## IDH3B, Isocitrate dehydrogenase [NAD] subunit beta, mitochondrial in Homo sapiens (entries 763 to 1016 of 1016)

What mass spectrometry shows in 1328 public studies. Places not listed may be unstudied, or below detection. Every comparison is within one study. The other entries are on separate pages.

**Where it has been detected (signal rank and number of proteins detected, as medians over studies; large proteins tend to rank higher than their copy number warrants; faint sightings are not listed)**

* LM2 cells; #4300 of 7400 (1 study)
* TIG-3 cells; #4300 of 6700 (1 study)
* Mast97 cells; #4900 of 8700 (1 study)

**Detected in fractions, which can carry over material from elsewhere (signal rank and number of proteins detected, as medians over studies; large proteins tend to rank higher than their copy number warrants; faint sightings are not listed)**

* HAP1 cells, mitochondria; #120 of 2700 (1 study)
* spinal cord, synaptoneurosomes; #170 of 5500 (1 study)
* angular gyrus, Sarkosyl-soluble fraction; #240 of 4000 (1 study)
* HEK293T cells, mitochondria; #200 of 2800 (3 studies, 130 to 260)
* substantia nigra, synaptosomes; #120 of 1100 (1 study)
* PC-3 cells, membranes; #280 of 4600 (1 study)
* K562 cells, mitochondria soluble fraction; #200 of 2200 (1 study)
* SHEP21N cells, membranes; #260 of 3200 (1 study)
* K562 cells, mitochondria; #260 of 3100 (1 study)
* SH-SY5Y cells, mitochondria; #270 of 3000 (1 study)
* fibroblasts, mitochondria; #240 of 2300 (1 study)
* HEK293 cells, mitochondria; #280 of 2900 (7 studies, 100 to 740)
* cerebral cortex, synaptoneurosomes; #420 of 5400 (1 study)
* myeloma plasma cells, cell surface; #280 of 2000 (1 study)
* U2OS cells, mitochondria-enriched membranes; #410 of 3900 (1 study)
* MOLM-13 cells, mitochondria; #310 of 2100 (1 study)
* U2OS cells, mitochondria; #310 of 2100 (1 study)
* U2OS cells, mitochondrial membranes; #420 of 3600 (1 study)
* HCT116 cells, mitochondria; #220 of 1000 (1 study)
* HEK293T cells, gel filtration complex fractions; #290 of 1500 (1 study)
* skeletal muscle, mitochondria-enriched fraction; #270 of 1100 (1 study)
* brain, sarkosyl-insoluble fraction; #420 of 2500 (1 study)
* HCT116 cells, nucleus; #560 of 4100 (2 studies, 500 to 620)
* glioblastoma cells, mitochondria-associated membranes; #770 of 7500 (1 study)
* ARH-77 cells, cell surface; #470 of 2500 (1 study)
* middle frontal gyrus, membranes; #400 of 1700 (1 study)
* cerebral cortex, insoluble fraction; #340 of 1200 (1 study)
* LAPC-4 cells, extracellular vesicles; #770 of 5600 (1 study)
* HEK293F cells, microsomes; #610 of 3500 (1 study)
* MIA PaCa-2 cells, soluble fraction; #480 of 2000 (1 study)
* L363 cells, cell surface; #590 of 3000 (1 study)
* umbilical vein endothelial cells, mitochondria; #590 of 2900 (1 study)
* engineered vascular tissue, ECM-enriched extract (guanidine); #980 of 7800 (1 study)
* fibroblasts, mitochondria-enriched membranes; #610 of 3100 (1 study)
* cerebral cortex, microvessels; #870 of 6100 (1 study)
* iPSC-derived cortical neurons, insoluble fraction; #640 of 3200 (1 study)
* AMO-1 cells, cell surface; #590 of 2600 (3 studies, 450 to 650)
* brain white matter, myelin; #800 of 4600 (1 study)
* EBV B lymphoblastoid cells, cell surface; #620 of 2700 (1 study)
* retina, lysis buffer extract; #790 of 4400 (1 study)
* KE-37 cells, centrosomes; #660 of 3000 (1 study)
* HEK293 cells, nucleoplasm; #740 of 3700 (2 studies, 690 to 790)
* HEK293 cells, soluble fraction; #800 of 4300 (1 study)
* H1299 cells, nuclear inclusions; #710 of 3300 (1 study)
* 16HBE14o- cells, microvesicles; #760 of 3800 (1 study)
* HEK293 cells, exported nanoparticle-condensate complexes; #640 of 2500 (1 study)
* retinal pigment epithelium, mitochondria-enriched fraction; #840 of 4100 (1 study)
* metastatic melanoma tissue, extracellular vesicles; #1000 of 6000 (1 study)
* BEL-1 cells, cell surface; #650 of 2300 (1 study)
* plasma cells, cell surface; #800 of 3500 (1 study)
* RPMI 8226 cells, cell surface; #820 of 3400 (1 study)
* white matter, extracellular vesicles; #840 of 3500 (1 study)
* HEK293F cells, cytoplasm; #1100 of 5700 (1 study)
* Huh7 cells, cytoplasm; #1100 of 5700 (1 study)
* fibroblasts, organelles; #1200 of 6700 (1 study)
* induced pluripotent stem cells, mitochondria-enriched membranes; #860 of 3300 (1 study)
* HCT116 cells, cytoplasm; #780 of 2700 (1 study)
* IMR-90 cells, insoluble fraction; #1300 of 7300 (1 study)
* HEK293 cells, polysome fractions 9-10; #840 of 2900 (1 study)
* engineered vascular tissue, soluble extract; #1400 of 8100 (1 study)
* Jurkat cells, extracellular vesicles; #1100 of 4600 (1 study)
* fibroblasts, organelles (Homo sapiens with Murine respirovirus); #1400 of 6700 (1 study)
* fibroblasts, nucleus; #1500 of 6600 (1 study)
* hippocampus, lysis buffer extract; #1200 of 4300 (1 study)
* angular gyrus, sarkosyl-insoluble fraction; #1600 of 7500 (1 study)
* MDA-MB-231 cells, membranes; #1300 of 4300 (1 study)
* fibroblasts, nucleus (Homo sapiens with Murine respirovirus); #1600 of 6600 (1 study)

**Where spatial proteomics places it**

* mitochondrion; U2OS cells, NCI-H1975 cells, NCI-H2009 cells, Flp-In 293 cells, MRC-5 cells, fibroblasts, HFFF2 cells, liver, HEK293 cells, SGBS adipocytes, THP-1 cells, iNeurons, iPSC-CMs, CFBE41o- cells, A549 cells

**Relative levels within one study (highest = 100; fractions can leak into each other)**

* SK-BR-3 cells 100, HCC1569 cells 82, HCC1937 cells 70, HCC1954 cells 66, down to HCC1187 cells 46
* RKO cells 100, HT-29 cells 86, induced pluripotent stem cells 48
* EBV B lymphoblastoid cells cell surface 100, BEL-1 cells cell surface 84, KOPN-8 cells cell surface 75, RS4;11 cells cell surface 49, down to REH cells cell surface 16
* HL-60 cells 100, U-937 cells 88, SD-1 cells 73, PLB-985 cells 68, down to OCI-AML3 cells 31
* SK-MEL-3 cells 100, G-361 cells 29, SH-4 cells 27, SK-MEL-1 cells 22, down to A375 cells 20
* Jurkat cells 100, COG-LL-356h cells 87, CCRF-SB cells 86, P12-ICHIKAWA cells 77, down to ALL-SIL cells 35
* Jurkat cells 100, CAL-33 cells 79, HEK293T cells 51, SK-N-AS cells 48
* adipocytes 100, white adipose tissue 49, stromal vascular fraction 35
* HEK293T cells 100, HCT116 cells 94, U2OS cells 86, RPE1 cells 56
* SNU-182 cells 100, Huh7 cells 90, HepG2 cells 73, HuH-1 cells 68, down to Hep3B cells 32
* Jurkat cells 100, A431 cells 85, K562 cells 82, SK-MEL-2 cells 76, down to BLM cells 43
* PANC-1 cells 100, Panc 10.05 cells 99, AsPC-1 cells 82, HPAC cells 58, down to MIA PaCa-2 cells 44
* SNU-182 cells 100, Huh7 cells 90, HepG2 cells 73, PH5CM-LTb1 cells 72, down to Hep3B cells 32
* NCI-H1437 cells culture medium 100, NCI-H1975 cells culture medium 42, NCI-H23 cells culture medium 39
* CaOV3 cells 100, OVSAHO cells 67, JHOC-5 cells 57, KURAMOCHI cells 55, down to NIH:OVCAR-3 cells 32
* fractions of neural stem cells: cytosol 100, whole 84, nucleus 26
* K562 cells 100, NOMO-1 cells 51, MOLM-16 cells 48
* MCF10A cells 100, MDA-MB-231 cells 26, BT-549 cells 19
* fractions of HEK293T cells: whole 100, REEP5-positive ER membrane vesicles 40, microsomes 34
* fractions of HEK293T cells: whole 100, SEC61b-positive ER membrane vesicles 34, microsomes 27
* fractions of MDA-MB-231 cells: motile vesicles 100, large extracellular vesicles 51, blebbisomes 43, small extracellular vesicles 9

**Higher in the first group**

* dBET6-resistant vs parental [human A1847 ovarian cancer cells]: 1.6-fold (n=4)
* thalidomide-degrader-resistant vs parental [human A1847 ovarian cancer cells]: 1.6-fold (n=4)
* adipogenic differentiation (14 days) vs undifferentiated [human bone marrow-derived mesenchymal stromal cells expanded in culture]: 2.4-fold (n=5)
* cortical organoids (IDMA medium) vs undifferentiated iPSCs [10-week cortical organoids differentiated from human induced pluripotent stem cells vs human induced pluripotent stem cells (UCLiOO017-A-1 line)]: 4.2-fold (n=3)
* cortical organoids (BrainPhys medium) vs undifferentiated iPSCs [10-week cortical organoids differentiated from human induced pluripotent stem cells vs human induced pluripotent stem cells (UCLiOO017-A-1 line)]: 7.7-fold (n=3)
* 30 days of differentiation vs undifferentiated stem cells [human neocortex-derived neuroepithelial stem cell cultures]: 3.8-fold (n=3)
* 60 days of differentiation vs undifferentiated stem cells [human neocortex-derived neuroepithelial stem cell cultures]: 7.3-fold (n=3)
* 90 days of differentiation vs undifferentiated stem cells [human neocortex-derived neuroepithelial stem cell cultures]: 7.1-fold (n=3)
* 120 days of differentiation vs undifferentiated stem cells [human neocortex-derived neuroepithelial stem cell cultures]: 2.9-fold (n=2)
* rosiglitazone vs solvent control [adipocytes differentiated in culture from stromal vascular fraction cells of human subcutaneous adipose tissue]: 4.5-fold (n=7)
* DAP5 shRNA knockdown vs non-targeting shRNA [human H9 embryonic stem cells grown on Matrigel after passage on mouse feeder fibroblasts]: 1.6-fold (n=4)
* Barrett's esophagus vs normal esophagus [esophageal biopsies from humans]: 2.1-fold (n=5)
* HSV-1 infection 72 h vs 0 h [human gingival fibroblasts cultured in vitro]: 1.5-fold (n=3)
* hypoxia (1% O2, 1 week) vs normoxia (21% O2) [human HEK293 wild-type cells]: 1.5-fold (n=3)
* MG132 vs DMSO in cysteine-free medium [human HEK293T cells]: 2.1-fold (n=4)
* day 12 of HC3X differentiation vs day 0 undifferentiated [human induced pluripotent stem cells undergoing hepatogenic differentiation]: 1.7-fold (n=4)
* day 20 of HC3X differentiation vs day 0 undifferentiated [human induced pluripotent stem cells undergoing hepatogenic differentiation]: 2.8-fold (n=4)
* HCMV infection (48 h) vs mock, in wild-type cells [human HFF-1 foreskin fibroblasts]: 1.5-fold (n=4)
* HCMV infection (72 h) vs mock, in wild-type cells [human HFF-1 foreskin fibroblasts]: 1.8-fold (n=4)
* HCMV infection (48 h) vs mock, in ZAP knockout cells [human HFF-1 foreskin fibroblasts]: 1.5-fold (n=4)
* HCMV infection (72 h) vs mock, in ZAP knockout cells [human HFF-1 foreskin fibroblasts]: 1.8-fold (n=4)
* narciclasine (24 h) vs DMSO [human HMC3 microglial cells]: 2.1-fold (n=3)
* Torin2 (24 h) vs DMSO [human HMC3 microglial cells]: 2.4-fold (n=3)
* PHLDA1 silencing vs control shRNA [human IMR-32 neuroblastoma cells stably transduced with shRNA lentivirus]: 1.8-fold (n=5)
* Ngn2-induced neurons (18 days) vs hiPSCs [human hiPSC-derived Ngn2-induced neurons vs human hiPSCs]: 3.9-fold (n=2)
* day 2 vs day 0 of neuronal differentiation [H9 human embryonic stem cells differentiating into induced neurons by NGN2 induction]: 1.8-fold (n=2)
* day 4 vs day 0 of neuronal differentiation [H9 human embryonic stem cells differentiating into induced neurons by NGN2 induction]: 1.7-fold (n=2)
* day 8 vs day 0 of neuronal differentiation [H9 human embryonic stem cells differentiating into induced neurons by NGN2 induction]: 1.6-fold (n=2)
* day 10 vs day 0 of neuronal differentiation [H9 human embryonic stem cells differentiating into induced neurons by NGN2 induction]: 1.6-fold (n=2); this study has 3 more such comparisons
* day 40 neurons vs undifferentiated iPSCs [human iPSC-derived NGN2-induced glial-free excitatory neurons (igNeurons) differentiated from iPSCs]: 4.8-fold (n=3)
* day 7 of neuronal induction vs undifferentiated iPSCs [human iPSC-derived cells carrying doxycycline-inducible NGN2, cultured feeder-free]: 1.5-fold (n=3)
* day 14 of neuronal induction vs undifferentiated iPSCs [human iPSC-derived cells carrying doxycycline-inducible NGN2, cultured feeder-free]: 1.7-fold (n=3)
* day 60 vs day 5 of maturation, wild type [human iPSC-derived cardiomyocytes]: 13-fold (n=3)
* day 60 vs day 5 of maturation, cTnC D65A mutant [human iPSC-derived cardiomyocytes]: 8.8-fold (n=3)
* day 17 of differentiation vs day 0 [human induced pluripotent stem cells differentiated into keratinocytes in culture]: 1.5-fold (n=5)
* day 28 of neuronal differentiation vs undifferentiated iPSCs [human KOLF2.1J iPSCs differentiated into neurons in culture]: 1.5-fold (n=5)
* day 5 vs day 0 of doxycycline-induced NGN3 differentiation [human NGN3-inducible iPSC-derived neurons (NGN3m line) differentiated in culture]: 1.7-fold (n=3)
* day 13 of differentiation vs day 0 iPSCs [human Ff-I01 iPSCs differentiated into hepatocyte-like cells in 2D culture]: 1.4-fold (n=3)
* day 17 of differentiation vs day 0 iPSCs [human Ff-I01 iPSCs differentiated into hepatocyte-like cells in 2D culture]: 2.9-fold (n=2)
* day 21 of differentiation vs day 0 iPSCs [human Ff-I01 iPSCs differentiated into hepatocyte-like cells in 2D culture]: 2.8-fold (n=3)
* apical-out suspension culture vs Matrigel culture, both in differentiation medium for 6 days [human jejunal enteroids derived from adult stem cells]: 1.7-fold (n=4)
* CTL019 CAR-T cells (3 days) vs no CAR-T cells, non-targeting control [human JeKo-1 mantle cell lymphoma cells with CRISPR activation]: 1.6-fold (n=3)
* chromophobe renal cell carcinoma tumour vs adjacent healthy kidney tissue [adjacent non-tumour kidney tissue from patients with chromophobe renal cell carcinoma]: 3.5-fold (n=10)
* differentiation day 1 (24 h) vs proliferating myoblasts (day -1) [immortalized human KM155C25 skeletal muscle satellite cells]: 1.3-fold (n=3)
* differentiation day 2 (48 h) vs proliferating myoblasts (day -1) [immortalized human KM155C25 skeletal muscle satellite cells]: 1.3-fold (n=3)
* differentiation day 3 (72 h) vs proliferating myoblasts (day -1) [immortalized human KM155C25 skeletal muscle satellite cells]: 1.4-fold (n=3)
* differentiation day 4 (96 h) vs proliferating myoblasts (day -1) [immortalized human KM155C25 skeletal muscle satellite cells]: 1.4-fold (n=3)
* E14 (1 µM, 18 h) vs DMSO [human MM.1S multiple myeloma cells]: 1.8-fold (n=4)
* interferon gamma (M1 polarisation) vs M-CSF-only control [surface proteins of human monocyte-derived macrophages differentiated in culture from CD14+ blood monocytes]: 1.6-fold (n=2)
* doxycycline-induced CDS2 knockout vs DMSO vehicle [human OMM2.5 uveal melanoma cells expressing Cas9 with a doxycycline-inducible CDS2 sgRNA]: 1.4-fold (n=3)
* day 59 duct-like organoids vs day 13 pancreatic progenitors [pancreatic cells differentiated in vitro from human embryonic stem cell line HUES8]: 1.8-fold (n=3)
* 500 nM brequinar (7 days) vs DMSO [human PaTu-8902 pancreatic cancer cells]: 1.5-fold (n=3)
* 5 uM brequinar (7 days) vs DMSO [human PaTu-8902 pancreatic cancer cells]: 1.6-fold (n=3)
* 5 uM brequinar (24 h) vs DMSO [human PaTu-8988T pancreatic cancer cells]: 1.3-fold (n=3)
* signet ring carcinoma cells vs non-cancerous epithelial cells [laser-microdissected cells from formalin-fixed prostate tissue of a patient with signet ring cell carcinoma]: 1.8-fold (n=3)
* formic acid vs water resuspension of the pellet [proteinase K-resistant amyloid-enriched pellet from human RT4 bladder cancer cells]: 3.1-fold (n=3)
* retinoic acid in 10% FBS for 6 days vs undifferentiated [human SH-SY5Y neuroblastoma cells]: 2.7-fold (n=3)
* retinoic acid then retinoic acid plus TPA in 10% FBS for 6 days vs undifferentiated [human SH-SY5Y neuroblastoma cells]: 2.3-fold (n=3)
* retinoic acid in 3% FBS for 6 days vs undifferentiated [human SH-SY5Y neuroblastoma cells]: 1.9-fold (n=3)
* retinoic acid then retinoic acid plus TPA in 3% FBS for 6 days vs undifferentiated [human SH-SY5Y neuroblastoma cells]: 1.6-fold (n=3)
* differentiation for 10 days vs undifferentiated, wild type [human SH-SY5Y neuroblastoma cells]: 1.7-fold (n=3)
* MZ1-resistant vs parental [human SUM159 breast cancer cells]: 2.1-fold (n=4)
* oxaliplatin vs untreated, both with scramble siRNA [human SW620 colorectal cancer cells]: 3.1-fold (n=3)
* oxaliplatin vs untreated, both with OGT knockdown [human SW620 colorectal cancer cells]: 2.1-fold (n=3)
* MVA infection (12 h) vs mock-infected (12 h) [PMA-differentiated human THP-1 macrophages]: 1.5-fold (n=2)
* MVA infection with cytosine arabinoside (12 h) vs mock-infected (12 h) [PMA-differentiated human THP-1 macrophages]: 1.4-fold (n=2)
* PMA-differentiated M0 macrophages vs undifferentiated THP-1 monocytes [PMA-differentiated human THP-1 macrophages vs human THP-1 cells]: 2.6-fold (n=3)
* c-Myc overexpression vs immortalized TS cells [human TIG-3 diploid fibroblasts]: 2-fold (n=4)
* c-Myc transformation vs hTERT/SV40 immortalized cells [human TIG-3 diploid fibroblasts and derived cell lines]: 1.7-fold (n=4)
* temozolomide for 6 days vs untreated [human U251 glioblastoma cells under continuous temozolomide treatment]: 1.5-fold (n=5)
* temozolomide for 10 days vs untreated [human U251 glioblastoma cells under continuous temozolomide treatment]: 1.5-fold (n=5)
* TBXT-inhibiting DARPin D4 vs control DARPin E3_5, both with non-targeting sgRNA [human UM-Chor1 chordoma cells expressing Cas9]: 1.7-fold (n=3)
* TBXT-inhibiting DARPin D4 vs control DARPin E3_5, both with IGFBP3 knockout [human UM-Chor1 chordoma cells expressing Cas9]: 1.8-fold (n=3)

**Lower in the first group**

* 22Rv1 prostate cancer cells vs benign RWPE-1 cells, both in MEM [human 22Rv1 prostate cancer cells vs human RWPE-1 benign prostate epithelial cells]: 1.7-fold (n=3)
* EBV infection (4 days) vs uninfected [primary B cells isolated from human peripheral blood and cultured]: 1.3-fold (n=3)
* EBV infection (7 days) vs uninfected [primary B cells isolated from human peripheral blood and cultured]: 1.4-fold (n=3)
* EBV infection (14 days) vs uninfected [primary B cells isolated from human peripheral blood and cultured]: 1.4-fold (n=3)
* BT-549 triple-negative breast cancer cells vs non-tumorigenic MCF-10A cells [human BT-549 breast cancer cells vs human MCF-10A breast epithelial cells]: 5.2-fold (n=9)
* day 25 vs day 0 of differentiation [human cerebral organoids derived from stem cells]: 1.5-fold (n=4)
* day 43 vs day 0 of differentiation [human cerebral organoids derived from stem cells]: 1.5-fold (n=4)
* GC7 vs untreated [human DU145 prostate cancer cells]: 2.8-fold (n=3)
* embryoid body differentiation vs undifferentiated stem cells [embryoid bodies differentiated from human HS980 embryonic stem cells vs human HS980 embryonic stem cells]: 1.3-fold (n=3)
* COX6B1 knockout vs wild type [human HEK293 cells]: 1.6-fold (n=3)
* HNF4A DNA-binding domain deletion vs wild type, at day 9 [hepatic progenitor cells (day 9 of differentiation) derived from human embryonic stem cells]: 1.8-fold (n=4)
* ionizing radiation-induced senescence vs proliferating cells [human hTERT RPE-1 retinal pigment epithelial cells]: 1.7-fold (n=4)
* chronic BRAF-inhibitor resistant vs parental, both DMSO-treated [human K029A melanoma cells]: 1.3-fold (n=3)
* day 15 of differentiation vs day 0, wild type [human LUHMES cells differentiated towards neurons in culture]: 1.5-fold (n=3)
* CL1-5 cell line vs CL1-0 cell line [membrane proteins from human lung adenocarcinoma cell lines]: 1.7-fold (n=3)
* TGF-β1 (10 days) vs untreated [human MCF10A cells]: 1.4-fold (n=2)
* TR-57 (150 nM, 48 h) vs DMSO vehicle [human MDA-MB-231 triple-negative breast cancer cells]: 3-fold (n=11)
* MDA-MB-231 triple-negative breast cancer cells vs non-tumorigenic MCF-10A cells [human MDA-MB-231 breast cancer cells vs human MCF-10A breast epithelial cells]: 3.8-fold (n=9)
* formalin-fixed paraffin-embedded vs fresh frozen preservation [WHO grade I meningioma tumour tissue from patients]: 1.9-fold (n=8)
* M2c (M-CSF, then IL-10) vs M1 (GM-CSF, then LPS and IFN-γ) [primary human monocyte-derived macrophages differentiated in vitro from blood CD14+ monocytes]: 2.6-fold (n=4)
* PC3 prostate cancer cells vs benign RWPE-1 cells, both in MEM [human PC3 prostate cancer cells vs human RWPE-1 benign prostate epithelial cells]: 2.4-fold (n=3)
* fragile X syndrome vs control [neurons differentiated from human pluripotent stem cells]: 1.6-fold (n=4)
* retinoic acid (7 days) vs vehicle [human SH-SY5Y neuroblastoma cells]: 1.6-fold (n=3)
* periprosthetic joint infection vs non-infectious arthroplasty failure [sonicate fluid from arthroplasty components removed at revision surgery from people]: 2.3-fold (n=24)
* 4 days vs 0 min of differentiation [human pluripotent stem cells differentiating into cerebral organoids]: 1.4-fold (n=4)
* 8 days vs 0 min of differentiation [human pluripotent stem cells differentiating into cerebral organoids]: 1.4-fold (n=4)

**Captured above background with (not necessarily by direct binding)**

* 3xFLAG-AMBRA1 pull-down vs 3xFLAG alone, both with pevonedistat [anti-FLAG pull-downs from human CHLA-266 atypical teratoid rhabdoid tumor cells]: 4.7-fold (n=5)
* UXT BioID vs EGFP BioID, starvation [streptavidin pull-downs of BioID-labelled proteins from human Flp-In T-REx 293 cells]: 2.2-fold (n=3)
* HA lysosome IP vs FLAG control IP, both DMSO-treated [lysosome immunoprecipitates (LysoIP, HA-tagged) from patient-derived glioblastoma stem-like cells vs FLAG-tag control immunoprecipitates from patient-derived glioblastoma stem-like cells]: 4.2-fold (n=4)
* TOM20-miniTurbo BioID vs CPT1A-miniTurbo BioID control [streptavidin pull-downs of biotinylated proteins from human HCT116 cells expressing endogenous miniTurbo fusions]: 9.3-fold (n=2)
* GTPBP8-BirA* vs mitochondrial targeting sequence-BirA* control [streptavidin pull-downs of biotinylated proteins from mitochondria of human HEK293 Flp-In T-REx cells expressing BirA* fusions]: 3.9-fold (n=3)
* GTPBP8 S124A-BirA* vs mitochondrial targeting sequence-BirA* control [streptavidin pull-downs of biotinylated proteins from mitochondria of human HEK293 Flp-In T-REx cells expressing BirA* fusions]: 3.6-fold (n=3)
* MTS-APEX2 labelling pull-down vs negative control [streptavidin pull-downs of biotin-labelled proteins from human HEK293 cells expressing mitochondrial matrix-targeted APEX2]: 12-fold (n=3)
* HA-CCDC127 pull-down vs mock, both in FAM136A knockout cells [anti-HA immunoprecipitates from human HEK293 Flp-In T-REx FAM136A knockout cells grown on glucose]: quantified only in HA-CCDC127 (n=4)
* TurboID-RNF10 (24 h) pull-down vs TurboID-eGFP (6 h induction) pull-down [streptavidin pull-downs of biotinylated proteins from human HEK293 Flp-In cells expressing TurboID-RNF10 vs streptavidin pull-downs of biotinylated proteins from human HEK293 Flp-In cells expressing TurboID-eGFP]: 4.2-fold (n=3)
* anti-SSBP1 antibody vs control IgG [antibody-guided proximity-labeling pull-downs from human HEK293T cells]: 9.2-fold (n=3)
* anti-TOMM20 antibody vs control IgG [antibody-guided proximity-labeling pull-downs from human HEK293T cells]: 4.6-fold (n=3)
* TwinStrep-AMPK alpha1 pull-down vs vector control pull-down [Strep affinity pull-downs from human HEK293T cells]: 5.7-fold (n=3)
* anti-FLAG pull-down of 3xFLAG-RIPK2 vs IgG control pull-down [immunoprecipitates from RIPK2-knockout human HEK293T cells transfected with RIPK2 constructs]: quantified only in RIPK2-FLAG (n=4)
* anti-FLAG pull-down of cytoplasmic (NES) 3xFLAG-RIPK2 vs IgG control pull-down [immunoprecipitates from RIPK2-knockout human HEK293T cells transfected with RIPK2 constructs]: quantified only in NES RIPK2-FLAG (n=4)
* FLAG-GABARAPL1 pull-down vs control [anti-FLAG pull-downs from human HEK293T cells]: quantified only in GABARAPL1 WT (n=2)
* FAM134C homodimer pull-down vs Venus fragments alone [anti-GFP pull-downs from human HEK293T cells transiently expressing split-Venus fragments]: 2.1-fold (n=3)
* SFB-FAM134B pull-down vs SFB-empty pull-down, both with non-targeting siRNA [pull-downs of SFB-tagged proteins from human HEK293T cells]: 2.6-fold (n=3)
* HA-NS1 (F103/M106, G184) pull-down vs untransfected control [anti-HA pull-downs from human HEK293T cells]: 4.6-fold (n=4)
* BirA-TRIM2 wild type vs BirA alone, no proteasome inhibitor [streptavidin pull-downs of biotinylated AviTag-ubiquitin from human HEK293T cells co-expressing HA-BirA fusions]: 3.8-fold (n=2)
* E6AP-Ub conjugate pull-down vs ubiquitin bait pull-down [Strep-Tactin XT pull-downs from human HEK293T cell lysate]: quantified only in E6AP-Ub bait (n=3)
* Flag-p62 pull-down vs empty vector pull-down [anti-Flag pull-downs from human HEK293T cells]: 5.5-fold (n=3)
* ATG7(2) pull-down vs uninduced control pull-down [anti-FLAG pull-downs from human Huh7 cells]: 2.2-fold (n=3)
* NEK5-BioID pull-down vs empty-vector BioID [streptavidin pull-downs of biotinylated proteins from human MCF-10A breast epithelial cells stably expressing BioID fusions]: quantified only in NEK5-BioID (n=3)
* galectin-9 IP vs isotype IgG IP [anti-galectin-9 immunoprecipitates from human monocyte-derived dendritic cells vs anti-IgG isotype control immunoprecipitates from human monocyte-derived dendritic cells]: quantified only in Gal9 IP (n=3)
* STAT1-TurboID vs TurboID-GFP, no IFN-α2 [streptavidin pull-downs of biotinylated proteins from human MRC-5/hTERT lung fibroblasts expressing TurboID fusions]: quantified only in STAT1 0 min (n=3)
* surface-biotinylated capture vs control capture, hypoxia [streptavidin pull-downs from patient-derived glioblastoma culture U3017MG]: quantified only in Surface hypoxia (n=3)
* endocytosed biotinylated capture vs control capture, hypoxia [streptavidin pull-downs from patient-derived glioblastoma culture U3017MG]: quantified only in Endocytosed hypoxia (n=3)
* HA-FLAG-CCNF pull-down vs HA-FLAG-TBC1D7 pull-down [anti-HA pull-downs from human SH-SY5Y cells stably expressing HA-FLAG-tagged proteins]: 24-fold (n=3)
* SLAP-Flag pull-down vs control pull-down [anti-Flag pull-downs from human SW620 colorectal cancer cells]: 2-fold (n=3)

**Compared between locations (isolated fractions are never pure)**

* primary adipocytes vs stromal vascular fraction [Homo sapiens]: 2.7-fold higher (n=7)
* density fraction 7 (mitochondria-enriched EVs) vs fraction 4 (endo-lysosomal-enriched EVs) [extracellular vesicles isolated by density gradient from postmortem brain tissue of individuals with Alzheimer's disease]: 3.6-fold higher (n=8)
* density fraction 8 vs fraction 1 [extracellular vesicles isolated by density gradient from postmortem brain tissue of individuals with Alzheimer's disease]: 4.8-fold higher (n=5)
* membrane/organelle fraction vs cytosol, resting cells [Homo sapiens CD4+ T cells]: 3.2-fold higher (n=3)
* CD8+ T cells vs B cells [Homo sapiens]: 2.3-fold lower (n=4)
* isolated cerebral vessels vs bulk cortical tissue [cortical brain tissue of healthy adult humans]: 3.3-fold lower (n=4)
* nucleus vs cytoplasm in mock-infected cells [Homo sapiens cultured cells]: 21-fold lower (n=4)
* FOXJ1-positive vs FOXJ1-negative epithelium [laser-microdissected epithelial cells from human fallopian tube lesions and high-grade serous carcinoma]: 1.6-fold higher (n=25)
* nuclear vs cytoplasmic fraction, mock-infected [Homo sapiens foreskin fibroblasts]: 4.2-fold lower (n=3)
* microsomes vs cell lysate [human HEK293T cells expressing cleavable epitope-tagged REEP5]: 3-fold lower (n=3)
* microsomes vs cell lysate [human HEK293T cells expressing cleavable epitope-tagged SEC61b]: 3.7-fold lower (n=3)
* HT-29 cells vs iPSCs [Homo sapiens]: 1.8-fold higher (n=3)
* HUVECs vs iPSCs [Homo sapiens]: 1.8-fold higher (n=3)
* neurites vs somata, wild-type ZNF804A [Homo sapiens iPSC-derived cortical neurons]: 1.5-fold lower (n=5)
* 30,000 g pellet vs 10,000 g pellet [extracellular vesicles from conditioned medium of human Jurkat cells]: 2.8-fold lower (n=3)
* 100,000 g pellet vs 10,000 g pellet [extracellular vesicles from conditioned medium of human Jurkat cells]: 11-fold lower (n=3)
* KURAMOCHI vs NIHOVCAR3 cells [Homo sapiens]: 1.6-fold higher (n=6)
* KURAMOCHI vs CAOV3 cells [Homo sapiens]: 1.9-fold lower (n=6)
* MCF-7 vs HEK293 cells [Homo sapiens]: 1.7-fold lower (n=3)
* MoVes vs small EVs [extracellular vesicles from human MDA-MB-231 breast cancer cells]: 12-fold higher (n=3)
* nucleus vs whole cell input [human neural stem cells]: 3-fold lower (n=4)
* nucleus vs cytosol [human neural stem cells]: 3.7-fold lower (n=4)
* hSYN1::dTomato+ neurons vs SOX2::EGFP+ progenitors at day 40 [Homo sapiens]: 1.5-fold higher (n=3)
* hSYN1::dTomato+ neurons vs SOX2::EGFP+ progenitors at day 60 [Homo sapiens]: 1.6-fold higher (n=3)
* hSYN1::dTomato+ neurons vs SOX2::EGFP+ progenitors at day 90 [Homo sapiens]: 1.7-fold higher (n=3)
* hSYN1::dTomato+ neurons vs SOX2::EGFP+ progenitors at day 120 [Homo sapiens]: 1.5-fold higher (n=3)
* stroma vs tumor epithelium [Homo sapiens]: 2.4-fold lower (n=15)
* PC3 vs 22RV1 cells, both vehicle controls in full medium [Homo sapiens]: 2.2-fold higher (n=2)
* RKO cells vs iPSCs [Homo sapiens]: 2.1-fold higher (n=3)
* subacromial bursa vs supraspinatus tendon [Homo sapiens]: 1.8-fold higher (n=7)
* extracellular vesicles vs whole cell lysate [Homo sapiens trophectoderm stem cells]: 4.2-fold lower (n=6)

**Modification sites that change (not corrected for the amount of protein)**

* K114 acetylation (O43837): HDAC3 knockout with catalytically inactive HDAC3 vs wild type [human HAP1 cells]: 1.4-fold lower (n=3)
* K135 acetylation (O43837): HDAC3 knockout with catalytically inactive HDAC3 vs wild type [human HAP1 cells]: 1.4-fold lower (n=3)
* K187 acetylation (O43837): HDAC3 knockout with catalytically inactive HDAC3 vs wild type [human HAP1 cells]: 1.4-fold lower (n=3)